## Proteome of dBET6-resistant versus parental A1847 human ovarian cancer cells [1-376 of 752]

dBET6 is a PROTAC that links a BET bromodomain inhibitor to a thalidomide-derived cereblon ligand, so that BRD4 and related BET proteins are degraded by the proteasome. A1847 ovarian cancer cells were kept under dBET6 exposure until resistant, and their whole-cell proteome was compared with that of the parental line.

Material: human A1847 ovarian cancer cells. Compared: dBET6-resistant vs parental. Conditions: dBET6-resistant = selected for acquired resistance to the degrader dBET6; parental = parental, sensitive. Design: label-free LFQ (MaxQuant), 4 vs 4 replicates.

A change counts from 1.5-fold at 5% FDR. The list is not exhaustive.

Of 4318 proteins tested, 330 were higher and 422 lower in “dBET6-resistant” than in “parental”.

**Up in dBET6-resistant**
gene	description	fold	same direction in	q
CROT	Peroxisomal carnitine O-octanoyltransferase	120×	4/4	3e-05
ARGLU1	Arginine and glutamate-rich protein 1	15×	3/3	0.03
IGF2BP3	Insulin-like growth factor 2 mRNA-binding protein 3	12×	4/4	2e-05
NOL10	Nucleolar protein 10	8.4×	4/4	0.02
PLAUR	Urokinase plasminogen activator surface receptor	7.4×	4/4	0.02
MALT1	Mucosa-associated lymphoid tissue lymphoma translocation protein 1	6.7×	3/3	0.0007
ABCB1	ATP-dependent translocase ABCB1	6.4×	4/4	3e-05
HSPB6	Heat shock protein beta-6	5.7×	4/4	0.004
NT5E	5'-nucleotidase	5.2×	4/4	2e-07
PALLD	Palladin	5.1×	4/4	0.006
PPOX	Protoporphyrinogen oxidase	4.8×	3/3	0.01
KANSL3	KAT8 regulatory NSL complex subunit 3	4.4×	4/4	0.04
PEG10	Retrotransposon-derived protein PEG10	4.2×	4/4	0.0002
MAP2K3	Dual specificity mitogen-activated protein kinase kinase 3	4.1×	4/4	0.0006
SLC39A14	Metal cation symporter ZIP14	4.1×	4/4	0.004
RPP25	Ribonuclease P protein subunit p25	3.8×	4/4	0.02
RWDD1	RWD domain-containing protein 1	3.8×	3/3	0.01
SRI	Sorcin	3.6×	4/4	3e-05
KIF20B	Kinesin-like protein KIF20B	3.6×	4/4	0.003
CAVIN3	Caveolae-associated protein 3	3.5×	4/4	0.007
PIEZO1	Piezo-type mechanosensitive ion channel component 1	3.4×	4/4	0.008
CHMP2B	Charged multivesicular body protein 2b	3.4×	4/4	0.04
EIF1B	Eukaryotic translation initiation factor 1b	3.2×	4/4	0.009
TRPS1	Zinc finger transcription factor Trps1	3.2×	3/3	0.03
MDC1	Mediator of DNA damage checkpoint protein 1	3.1×	4/4	0.0001
KIF21A	Kinesin-like protein KIF21A	3.1×	4/4	0.002
POMP	Proteasome maturation protein	3.1×	4/4	0.0005
UTP23	rRNA-processing protein UTP23 homolog	3.1×	4/4	0.0005
AMOTL2	Angiomotin-like protein 2	3.1×	4/4	0.0001
TMED4	Transmembrane emp24 domain-containing protein 4	3×	3/3	0.0002
SMAD2	Mothers against decapentaplegic homolog 2	3×	4/4	0.04
GGH	Gamma-glutamyl hydrolase	2.9×	4/4	0.006
BLOC1S6	Biogenesis of lysosome-related organelles complex 1 subunit 6	2.8×	3/3	0.02
IGF2R	Cation-independent mannose-6-phosphate receptor	2.8×	4/4	0.0004
FLNC	Filamin-C	2.8×	4/4	5e-07
ADGRL2	Adhesion G protein-coupled receptor L2	2.7×	4/4	0.009
SCAMP2	Secretory carrier-associated membrane protein 2	2.7×	4/4	0.02
ARHGDIB	Rho GDP-dissociation inhibitor 2	2.7×	4/4	0.04
CNNM3	Metal transporter CNNM3	2.7×	2/2	0.04
ANPEP	Aminopeptidase N	2.7×	4/4	2e-05
SERPINE1	Plasminogen activator inhibitor 1	2.6×	4/4	3e-05
TACC3	Transforming acidic coiled-coil-containing protein 3	2.6×	4/4	0.0002
PML	Protein PML	2.6×	4/4	0.009
CDK5RAP2	CDK5 regulatory subunit-associated protein 2	2.6×	4/4	0.003
SCLY	Selenocysteine lyase	2.5×	4/4	0.005
FMN2	Formin-2	2.5×	4/4	0.004
SMYD3	Histone-lysine N-methyltransferase SMYD3	2.5×	4/4	0.02
SUPT4H1	Transcription elongation factor SPT4	2.5×	4/4	0.0005
PYCR3	Pyrroline-5-carboxylate reductase 3	2.5×	4/4	0.006
SPAG9	C-Jun-amino-terminal kinase-interacting protein 4	2.5×	4/4	5e-05
NEK3	Serine/threonine-protein kinase Nek3	2.4×	4/4	0.01
FTL	Ferritin light chain	2.4×	4/4	0.05
OXR1	Oxidation resistance protein 1	2.4×	4/4	0.003
RNF5	E3 ubiquitin-protein ligase RNF5	2.4×	4/4	0.001
NT5C	5'(3')-deoxyribonucleotidase, cytosolic type	2.4×	4/4	0.02
SEL1L	Protein sel-1 homolog 1	2.3×	4/4	0.03
EPS8	Epidermal growth factor receptor kinase substrate 8	2.3×	4/4	0.02
ALAS1	5-aminolevulinate synthase, non-specific, mitochondrial	2.3×	4/4	0.009
STX12	Syntaxin-12	2.2×	4/4	0.0006
YES1	Tyrosine-protein kinase Yes	2.2×	4/4	0.002
PGM3	Phosphoacetylglucosamine mutase	2.2×	4/4	0.0007
CT45A10/CT45A2/CT45A9/…	Cancer/testis antigen family 45 member A10	2.2×	4/4	0.008
IGF2BP1	Insulin-like growth factor 2 mRNA-binding protein 1	2.2×	4/4	3e-05
NCDN	Neurochondrin	2.2×	4/4	0.005
GCLC	Glutamate--cysteine ligase catalytic subunit	2.1×	4/4	0.002
FXR2	RNA-binding protein FXR2	2.1×	4/4	0.0006
SEC23B	Protein transport protein Sec23B	2.1×	4/4	0.0003
GATD1	Glutamine amidotransferase-like class 1 domain-containing protein 1	2.1×	4/4	0.01
KIDINS220	Kinase D-interacting substrate of 220 kDa	2.1×	4/4	0.01
TTK	Dual specificity protein kinase TTK	2.1×	4/4	0.0009
GLUD1/GLUD2	Glutamate dehydrogenase 1, mitochondrial	2.1×	4/4	0.0004
KIF11	Kinesin-like protein KIF11	2.1×	4/4	0.006
PTMA	Prothymosin alpha	2.1×	4/4	0.003
SMTN	Smoothelin	2.1×	4/4	0.003
ZWINT	Outer kinetochore KNL1 complex subunit ZWINT	2.1×	4/4	0.04
PSMD10	26S proteasome non-ATPase regulatory subunit 10	2.1×	4/4	0.007
POLD3	DNA polymerase delta subunit 3	2.1×	4/4	0.04
MRPL15	Large ribosomal subunit protein uL15m	2.1×	4/4	0.05
VPS53	Vacuolar protein sorting-associated protein 53 homolog	2.1×	4/4	0.01
PHF5A	PHD finger-like domain-containing protein 5A	2.1×	4/4	0.02
ITPA	Inosine triphosphate pyrophosphatase	2.1×	4/4	0.0005
PRR11	Proline-rich protein 11	2.1×	4/4	0.01
SURF1	Surfeit locus protein 1	2.1×	4/4	0.006
ACYP1	Acylphosphatase-1	2×	4/4	0.02
COG1	Conserved oligomeric Golgi complex subunit 1	2×	4/4	0.004
STARD13	StAR-related lipid transfer protein 13	2×	4/4	0.008
UFD1	Ubiquitin recognition factor in ER-associated degradation protein 1	2×	4/4	0.003
MCFD2	Multiple coagulation factor deficiency protein 2	2×	4/4	0.008
PPP3CC	Serine/threonine-protein phosphatase 2B catalytic subunit gamma isoform	2×	4/4	0.01
DST	Dystonin	2×	4/4	4e-05
BAG3	BAG family molecular chaperone regulator 3	2×	4/4	0.0002
PARVB	Beta-parvin	2×	4/4	0.02
MRPL28	Large ribosomal subunit protein bL28m	2×	4/4	0.05
KIFC1	Kinesin-like protein KIFC1	2×	4/4	0.001
TK1	Thymidine kinase, cytosolic	2×	4/4	0.009
ATP2B1	Plasma membrane calcium-transporting ATPase 1	2×	4/4	0.03
PLD3	5'-3' exonuclease PLD3	2×	4/4	0.04
SMARCD2	SWI/SNF-related matrix-associated actin-dependent regulator of chromatin subfamily D member 2	2×	4/4	0.006
HELLS	Lymphoid-specific helicase	2×	4/4	0.01
TATDN1	Deoxyribonuclease TATDN1	1.9×	4/4	0.01
ARHGEF2	Rho guanine nucleotide exchange factor 2	1.9×	4/4	0.0006
PTDSS2	Phosphatidylserine synthase 2	1.9×	3/3	0.03
MTFR1	Mitochondrial fission regulator 1	1.9×	4/4	0.02
MACROD1	ADP-ribose glycohydrolase MACROD1	1.9×	4/4	0.03
ZNHIT2	Zinc finger HIT domain-containing protein 2	1.9×	4/4	0.02
URI1	Unconventional prefoldin RPB5 interactor 1	1.9×	4/4	0.007
ICAM1	Intercellular adhesion molecule 1	1.9×	4/4	0.0004
TRAF2	TNF receptor-associated factor 2	1.9×	4/4	0.006
MARCHF5	E3 ubiquitin-protein ligase MARCHF5	1.9×	4/4	0.02
CPD	Carboxypeptidase D	1.9×	2/2	0.04
NHLRC2	NHL repeat-containing protein 2	1.9×	4/4	0.0006
MTBP	Mdm2-binding protein	1.9×	4/4	0.03
TRMT1	tRNA (guanine(26)-N(2))-dimethyltransferase	1.9×	4/4	0.004
RELB	Transcription factor RelB	1.9×	4/4	0.01
AAMP	Angio-associated migratory cell protein	1.9×	4/4	0.02
SP100	Nuclear autoantigen Sp-100	1.9×	4/4	0.04
GFPT1	Glutamine--fructose-6-phosphate aminotransferase [isomerizing] 1	1.9×	4/4	0.0002
CMTR1	Cap-specific mRNA (nucleoside-2'-O-)-methyltransferase 1	1.9×	3/3	0.05
ATAD2	ATPase family AAA domain-containing protein 2	1.9×	4/4	0.0004
SDE2	Splicing regulator SDE2	1.9×	4/4	0.009
TBCD	Tubulin-specific chaperone D	1.9×	4/4	0.04
ALDH16A1	Aldehyde dehydrogenase family 16 member A1	1.8×	4/4	0.03
YBX2	Y-box-binding protein 2	1.8×	4/4	0.008
PGM2	Phosphopentomutase	1.8×	4/4	0.0004
IMPA1	Inositol monophosphatase 1	1.8×	4/4	0.002
TUBB2B	Tubulin beta-2B chain	1.8×	4/4	0.003
AFG2B	ATPase family gene 2 protein homolog B	1.8×	4/4	0.02
ARPP19	cAMP-regulated phosphoprotein 19	1.8×	4/4	0.003
ASNS	Asparagine synthetase [glutamine-hydrolyzing]	1.8×	4/4	0.002
PRIM1	DNA primase small subunit	1.8×	4/4	0.007
PLIN2	Perilipin-2	1.8×	4/4	0.02
CSPG4	Chondroitin sulfate proteoglycan 4	1.8×	4/4	0.0006
MTPN	Myotrophin	1.8×	4/4	0.009
MAFF	Transcription factor MafF	1.8×	4/4	0.008
WBP2	WW domain-binding protein 2	1.8×	4/4	0.01
GTSE1	G2 and S phase-expressed protein 1	1.8×	4/4	0.05
UMAD1	UBAP1-MVB12-associated (UMA)-domain containing protein 1	1.8×	3/3	0.05
VCPIP1	Deubiquitinating protein VCPIP1	1.8×	4/4	0.02
MDN1	Midasin	1.8×	4/4	0.0008
DNAJC3	DnaJ homolog subfamily C member 3	1.8×	4/4	0.02
FABP5	Fatty acid-binding protein 5	1.8×	4/4	0.0007
SLC4A2	Anion exchange protein 2	1.8×	4/4	0.04
SARS2	Serine--tRNA ligase, mitochondrial	1.8×	4/4	0.01
GADD45GIP1	Large ribosomal subunit protein mL64	1.8×	4/4	0.02
ACTR1B	Beta-centractin	1.8×	4/4	0.03
POP1	Ribonucleases P/MRP protein subunit POP1	1.8×	4/4	0.0002
CCN1	CCN family member 1	1.8×	4/4	0.0003
MTDH	Protein LYRIC	1.8×	4/4	0.003
DTYMK	Thymidylate kinase	1.8×	4/4	0.004
PRRC2B	Protein PRRC2B	1.8×	4/4	0.01
RIDA	2-iminobutanoate/2-iminopropanoate deaminase	1.8×	4/4	0.008
HMGA1	High mobility group protein HMG-I/HMG-Y	1.8×	4/4	0.03
STRN	Striatin	1.8×	4/4	0.02
DNAJB6	DnaJ homolog subfamily B member 6	1.8×	4/4	0.003
AGFG1	Arf-GAP domain and FG repeat-containing protein 1	1.8×	4/4	0.002
MAVS	Mitochondrial antiviral-signaling protein	1.8×	4/4	0.009
MRPL27	Large ribosomal subunit protein bL27m	1.8×	4/4	0.03
EXOC6	Exocyst complex component 6	1.8×	4/4	0.04
TIMMDC1	Complex I assembly factor TIMMDC1, mitochondrial	1.8×	4/4	0.02
AKAP12	A-kinase anchor protein 12	1.8×	4/4	0.002
HGS	Hepatocyte growth factor-regulated tyrosine kinase substrate	1.8×	4/4	0.002
CISD2	CDGSH iron-sulfur domain-containing protein 2	1.8×	4/4	0.05
UBXN4	UBX domain-containing protein 4	1.7×	4/4	0.04
HSF1	Heat shock factor protein 1	1.7×	4/4	0.02
PLEKHA5	Pleckstrin homology domain-containing family A member 5	1.7×	4/4	0.02
BUB1	Mitotic checkpoint serine/threonine-protein kinase BUB1	1.7×	4/4	0.02
TM9SF3	Transmembrane 9 superfamily member 3	1.7×	4/4	0.02
AKAP8	A-kinase anchor protein 8	1.7×	4/4	0.04
NTPCR	Cancer-related nucleoside-triphosphatase	1.7×	4/4	0.01

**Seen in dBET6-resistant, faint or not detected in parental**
gene	name	replicates detected
AVEN	Cell death regulator Aven	4/4
UXT	Protein UXT	4/4
ALDH1L2	Mitochondrial 10-formyltetrahydrofolate dehydrogenase	4/4
SPANXB1	Sperm protein associated with the nucleus on the X chromosome B1	4/4
PTPN7	Tyrosine-protein phosphatase non-receptor type 7	4/4
MGME1	Mitochondrial genome maintenance exonuclease 1	4/4
SCIN	Scinderin	4/4
DCTN5	Dynactin subunit 5	4/4
RNF25	E3 ubiquitin-protein ligase RNF25	4/4
N4BP1	NEDD4-binding protein 1	4/4
TMEM192	Transmembrane protein 192	4/4
COX15	Heme A synthase COX15	4/4
PEX3	Peroxisomal biogenesis factor 3	4/4
FILIP1L	Filamin A-interacting protein 1-like	4/4
SMURF2	E3 ubiquitin-protein ligase SMURF2	4/4
MARS2	Methionine--tRNA ligase, mitochondrial	4/4
INTS8	Integrator complex subunit 8	4/4
MCM3AP	Germinal-center associated nuclear protein	4/4
B4GALT1	Beta-1,4-galactosyltransferase 1	4/4
FMNL3	Formin-like protein 3	4/4

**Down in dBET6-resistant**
gene	name	fold	same direction in	q
NNMT	Nicotinamide N-methyltransferase	39×	2/2	0.002
KRT7	Keratin, type II cytoskeletal 7	26×	4/4	2e-08
ANXA3	Annexin A3	24×	4/4	4e-09
CAVIN2	Caveolae-associated protein 2	16×	4/4	4e-06
H3C15	Histone H3.2	11×	3/3	0.03
PLEKHA7	Pleckstrin homology domain-containing family A member 7	9.4×	2/2	0.003
EPPK1	Epiplakin	9.4×	2/2	0.02
LGALS3BP	Galectin-3-binding protein	9.4×	3/3	0.002
APOL2	Apolipoprotein L2	9×	3/3	0.003
GTF2A1	Transcription initiation factor IIA subunit 1	8.2×	2/2	0.01
TAGLN	Transgelin	7.4×	4/4	4e-06
FSCN1	Fascin	7.1×	4/4	1e-06
S100A2	Protein S100-A2	6.8×	4/4	2e-06
STK10	Serine/threonine-protein kinase 10	6.5×	4/4	0.0002
CNN2	Calponin-2	6.4×	4/4	0.0002
BCAM	Basal cell adhesion molecule	6.4×	4/4	0.006
UBE2L6	Ubiquitin/ISG15-conjugating enzyme E2 L6	6.2×	4/4	0.02
SFXN3	Sideroflexin-3	5.9×	4/4	8e-06
TTC9C	Tetratricopeptide repeat protein 9C	5.8×	2/2	0.02
NUCB2	Nucleobindin-2	5.7×	4/4	0.02
TPBG	Trophoblast glycoprotein	5.7×	3/3	0.001
SERPINB2	Plasminogen activator inhibitor 2	5.6×	4/4	0.001
THBS1	Thrombospondin-1	5.6×	4/4	0.001
S100A16	Protein S100-A16	5.5×	4/4	0.01
NLRP7	NACHT, LRR and PYD domains-containing protein 7	5.3×	4/4	0.01
EXTL2	Exostosin-like 2	5.3×	4/4	0.01
ZC3HAV1L	Zinc finger CCCH-type antiviral protein 1-like	5.2×	3/3	0.01
MRPS28	Small ribosomal subunit protein bS1m	5.1×	4/4	0.007
P4HA2	Prolyl 4-hydroxylase subunit alpha-2	5.1×	4/4	0.0005
SH3BGRL3	SH3 domain-binding glutamic acid-rich-like protein 3	5.1×	4/4	0.001
DAG1	Dystroglycan 1	5×	3/3	0.0006
EEF1A2	Elongation factor 1-alpha 2	4.9×	4/4	0.0001
CARS2	Probable cysteine--tRNA ligase, mitochondrial	4.8×	4/4	0.009
BSDC1	BSD domain-containing protein 1	4.7×	2/2	0.003
TGFBI	Transforming growth factor-beta-induced protein ig-h3	4.7×	4/4	0.0003
EMC4	ER membrane protein complex subunit 4	4.4×	3/3	0.03
KRT8	Keratin, type II cytoskeletal 8	4.4×	4/4	2e-08
ABCC8	ATP-binding cassette sub-family C member 8	4.3×	4/4	0.006
VBP1	Prefoldin subunit 3	4.3×	4/4	0.03
NEFH	Neurofilament heavy polypeptide	4.2×	4/4	0.002
DPYSL2	Dihydropyrimidinase-related protein 2	4.1×	2/2	0.02
CORO1A	Coronin-1A	4×	2/2	0.003
ACADSB	Short/branched chain specific acyl-CoA dehydrogenase, mitochondrial	4×	2/2	0.006
PAFAH1B2	Platelet-activating factor acetylhydrolase IB subunit alpha2	3.9×	4/4	0.05
KRT18	Keratin, type I cytoskeletal 18	3.9×	4/4	2e-06
ARHGAP29	Rho GTPase-activating protein 29	3.9×	4/4	0.008
FADD	FAS-associated death domain protein	3.9×	4/4	0.02
SLC44A1	Choline transporter-like protein 1	3.8×	3/3	0.008
ARPC3	Actin-related protein 2/3 complex subunit 3	3.8×	4/4	0.006
INA	Alpha-internexin	3.8×	4/4	0.01
PPME1	Protein phosphatase methylesterase 1	3.8×	4/4	9e-07
BDH1	D-beta-hydroxybutyrate dehydrogenase, mitochondrial	3.8×	4/4	0.003
TPM1	Tropomyosin alpha-1 chain	3.7×	4/4	0.002
HDHD5	Haloacid dehalogenase-like hydrolase domain-containing 5	3.7×	4/4	0.04
SLC25A4	ADP/ATP translocase 1	3.7×	2/2	0.004
GSTM2	Glutathione S-transferase Mu 2	3.7×	2/2	0.05
TBRG4	FAST kinase domain-containing protein 4	3.6×	4/4	0.04
PARP14	Protein mono-ADP-ribosyltransferase PARP14	3.6×	3/3	0.004
EPHX1	Epoxide hydrolase 1	3.6×	4/4	0.04
WDR47	WD repeat-containing protein 47	3.5×	4/4	0.02
TGM2	Protein-glutamine gamma-glutamyltransferase 2	3.5×	4/4	5e-06
ACSF2	Medium-chain acyl-CoA ligase ACSF2, mitochondrial	3.5×	3/3	0.009
NAPRT	Nicotinate phosphoribosyltransferase	3.4×	4/4	0.002
TSPO	Translocator protein	3.4×	4/4	0.01
CLIC3	Chloride intracellular channel protein 3	3.4×	2/2	0.003
PLEKHA2	Pleckstrin homology domain-containing family A member 2	3.4×	4/4	0.01
RPS10/RPS10P5	Small ribosomal subunit protein eS10	3.4×	4/4	0.04
RBM3	RNA-binding protein 3	3.4×	4/4	0.03
ALDH7A1	Alpha-aminoadipic semialdehyde dehydrogenase	3.3×	4/4	6e-05
RPL34	Large ribosomal subunit protein eL34	3.3×	4/4	0.01
HPCAL1/HPCA	Hippocalcin-like protein 1	3.3×	4/4	0.003
ARHGEF28	Rho guanine nucleotide exchange factor 28	3.3×	3/3	0.01
CAV1	Caveolin-1	3.3×	4/4	0.009
TBC1D5	TBC1 domain family member 5	3.2×	3/3	0.02
SPTBN2	Spectrin beta chain, non-erythrocytic 2	3.2×	2/2	0.03
TOR1B	Torsin-1B	3.2×	3/3	0.02
SERPINH1	Serpin H1	3.2×	4/4	1e-05
TNS1	Tensin-1	3.2×	4/4	0.01
TAGLN2	Transgelin-2	3.2×	4/4	1e-05
DIMT1	Dimethyladenosine transferase	3.2×	4/4	0.008
TXN2	Thioredoxin, mitochondrial	3.2×	4/4	0.02
SPC25	Kinetochore protein Spc25	3.1×	3/3	0.009
SNTB2	Beta-2-syntrophin	3.1×	4/4	0.01
CPT2	Carnitine O-palmitoyltransferase 2, mitochondrial	3.1×	4/4	0.03
STXBP6	Syntaxin-binding protein 6	3×	4/4	0.03
UBE2G1	Ubiquitin-conjugating enzyme E2 G1	3×	4/4	0.02
PTPRF	Receptor-type tyrosine-protein phosphatase F	2.9×	4/4	5e-05
NUDT15	Nucleotide triphosphate diphosphatase NUDT15	2.9×	4/4	0.05
ARPC4	Actin-related protein 2/3 complex subunit 4	2.9×	4/4	0.0001
UBP1	Upstream-binding protein 1	2.9×	4/4	0.02
BRIX1	Ribosome biogenesis protein BRX1 homolog	2.8×	4/4	0.03
EEF1B2	Elongation factor 1-beta	2.8×	4/4	0.003
ERGIC1	Endoplasmic reticulum-Golgi intermediate compartment protein 1	2.8×	4/4	0.009
DPH2	2-(3-amino-3-carboxypropyl)histidine synthase subunit 2	2.8×	4/4	0.05
GPAA1	GPI-anchor transamidase component GPAA1	2.8×	4/4	0.01
ARPC2	Actin-related protein 2/3 complex subunit 2	2.7×	4/4	5e-06
PRPSAP1	Phosphoribosyl pyrophosphate synthase-associated protein 1	2.7×	4/4	0.01
GIPC1	PDZ domain-containing protein GIPC1	2.7×	4/4	0.02
PSMB7	Proteasome subunit beta type-7	2.7×	4/4	0.02
NOP10	H/ACA ribonucleoprotein complex subunit 3	2.7×	3/3	0.006
SENP3	Sentrin-specific protease 3	2.7×	4/4	0.01
AGL	Glycogen debranching enzyme	2.7×	4/4	8e-05
GSTM3	Glutathione S-transferase Mu 3	2.6×	4/4	0.0003
LYPLA2	Acyl-protein thioesterase 2	2.6×	4/4	0.02
TBC1D2	TBC1 domain family member 2A	2.6×	4/4	0.0005
MRM3	rRNA methyltransferase 3, mitochondrial	2.6×	4/4	0.01
OGFR	Opioid growth factor receptor	2.6×	3/3	0.02
UBL7	Ubiquitin-like protein 7	2.6×	4/4	0.01
PTPN2	Tyrosine-protein phosphatase non-receptor type 2	2.5×	3/3	0.02
NME1	Nucleoside diphosphate kinase A	2.5×	4/4	0.02
ANXA6	Annexin A6	2.5×	4/4	0.002
PRRC1	Protein PRRC1	2.5×	4/4	0.04
RPS28	Small ribosomal subunit protein eS28	2.5×	4/4	0.01
PLOD2	Procollagen-lysine,2-oxoglutarate 5-dioxygenase 2	2.5×	4/4	0.0002
S100A13	Protein S100-A13	2.5×	4/4	0.0003
CNPY2	Protein canopy homolog 2	2.5×	4/4	0.05
RCN2	Reticulocalbin-2	2.5×	4/4	0.02
TXNDC17	Thioredoxin domain-containing protein 17	2.5×	4/4	0.01
CDC16	Cell division cycle protein 16 homolog	2.5×	4/4	0.04
RIPK1	Receptor-interacting serine/threonine-protein kinase 1	2.5×	4/4	0.04
XRCC5	X-ray repair cross-complementing protein 5	2.5×	4/4	0.0004
PHLDA2	Pleckstrin homology-like domain family A member 2	2.5×	4/4	0.001
GLB1	Beta-galactosidase	2.4×	4/4	0.04
U2AF1	Splicing factor U2AF 35 kDa subunit	2.4×	4/4	0.04
AHNAK2	Protein AHNAK2	2.4×	4/4	0.05
HERC4	Probable E3 ubiquitin-protein ligase HERC4	2.4×	4/4	0.0005
ECE1	Endothelin-converting enzyme 1	2.4×	4/4	0.003
GPX8	Probable glutathione peroxidase 8	2.4×	4/4	0.05
DAB2	Disabled homolog 2	2.4×	4/4	0.01
ACAT2	Acetyl-CoA acetyltransferase, cytosolic	2.4×	4/4	0.002
ATIC	Bifunctional purine biosynthesis protein ATIC	2.4×	4/4	5e-06
MDH1	Malate dehydrogenase, cytoplasmic	2.4×	4/4	0.0001
PFN1	Profilin-1	2.4×	4/4	4e-06
EMC8	ER membrane protein complex subunit 8	2.4×	4/4	0.04
G6PD	Glucose-6-phosphate 1-dehydrogenase	2.4×	4/4	0.0004
NUDT16L1	Tudor-interacting repair regulator protein	2.4×	4/4	0.01
PDXK	Pyridoxal kinase	2.3×	4/4	0.004
AK6	Adenylate kinase isoenzyme 6	2.3×	4/4	0.02
PTPMT1	Phosphatidylglycerophosphatase and protein-tyrosine phosphatase 1	2.3×	4/4	0.05
SURF6	Surfeit locus protein 6	2.3×	4/4	0.02
PFDN4	Prefoldin subunit 4	2.3×	4/4	0.01
FAM50A	Protein FAM50A	2.3×	4/4	0.02
RIGI	Antiviral innate immune response receptor RIG-I	2.3×	4/4	0.01
PRMT3	Protein arginine N-methyltransferase 3	2.3×	3/3	0.02
INPP4B	Inositol polyphosphate 4-phosphatase type II	2.3×	4/4	0.04
TIMM17A	Mitochondrial import inner membrane translocase subunit Tim17-A	2.3×	4/4	0.04
PHPT1	14 kDa phosphohistidine phosphatase	2.3×	4/4	0.01
NME2/NME2P1	Nucleoside diphosphate kinase B	2.3×	4/4	0.002
ZNG1A/ZNG1B/ZNG1E/…	Zinc-regulated GTPase metalloprotein activator 1A	2.3×	4/4	0.04
SGPL1	Sphingosine-1-phosphate lyase 1	2.3×	4/4	0.0006
PAIP1	Polyadenylate-binding protein-interacting protein 1	2.2×	4/4	0.006
HIGD2A	HIG1 domain family member 2A, mitochondrial	2.2×	4/4	0.04
KATNAL1	Katanin p60 ATPase-containing subunit A-like 1	2.2×	4/4	0.01
PSMA2	Proteasome subunit alpha type-2	2.2×	4/4	0.009
SRA1	Steroid receptor RNA activator 1	2.2×	4/4	0.05
RBM6	RNA-binding protein 6	2.2×	4/4	0.01
GOSR1	Golgi SNAP receptor complex member 1	2.2×	3/3	0.02
HNRNPAB	Heterogeneous nuclear ribonucleoprotein A/B	2.2×	4/4	0.004
QPRT	Nicotinate-nucleotide pyrophosphorylase [carboxylating]	2.2×	4/4	0.01
PTS	6-pyruvoyl tetrahydrobiopterin synthase	2.2×	2/2	0.02
COX5A	Cytochrome c oxidase subunit 5A, mitochondrial	2.2×	4/4	0.03
EHD2	EH domain-containing protein 2	2.2×	4/4	0.004
SNX18	Sorting nexin-18	2.2×	4/4	0.02
PRPF38B	Pre-mRNA-splicing factor 38B	2.2×	4/4	0.003
HNRNPDL	Heterogeneous nuclear ribonucleoprotein D-like	2.2×	4/4	0.003
GPI	Glucose-6-phosphate isomerase	2.2×	4/4	0.0006
ANP32B	Acidic leucine-rich nuclear phosphoprotein 32 family member B	2.2×	4/4	0.03
TUBG1/TUBG2	Tubulin gamma-1 chain	2.2×	4/4	0.02
UBE2C	Ubiquitin-conjugating enzyme E2 C	2.2×	4/4	0.003

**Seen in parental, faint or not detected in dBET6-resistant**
gene	description	replicates detected
TMED7	Transmembrane emp24 domain-containing protein 7	4/4
SLC20A2	Sodium-dependent phosphate transporter 2	4/4
CNOT8	CCR4-NOT transcription complex subunit 8	4/4
ANXA8	Annexin A8	4/4
FKBP9	Peptidyl-prolyl cis-trans isomerase FKBP9	4/4
SDC2	Syndecan-2	4/4
PIP4K2A/PIP4K2B	Phosphatidylinositol 5-phosphate 4-kinase type-2 alpha	4/4
FAM107B	Protein FAM107B	4/4
ADARB1	Double-stranded RNA-specific editase 1	4/4
CHD3	Chromodomain-helicase-DNA-binding protein 3	4/4
XPNPEP3	Xaa-Pro aminopeptidase 3	4/4
SORT1	Sortilin	4/4
MTMR2	Phosphatidylinositol-3,5-bisphosphate 3-phosphatase MTMR2	4/4
AKT1	RAC-alpha serine/threonine-protein kinase	4/4
PAX8	Paired box protein Pax-8	4/4
OAS3	2'-5'-oligoadenylate synthase 3	4/4
GLI2	Zinc finger protein GLI2	4/4
SPARC	SPARC	4/4

The efflux pump ABCB1 (MDR1) rises about 6-fold, consistent with pumping out of the degrader. Epithelial markers including keratin 7, annexin A3 and S100A2 fall, along with caveolar proteins CAVIN2 and caveolin-1. Much of this pattern is shared by a line made resistant to another thalidomide-based degrader, so it may reflect general adaptation to long-term selection rather than anything specific to dBET6.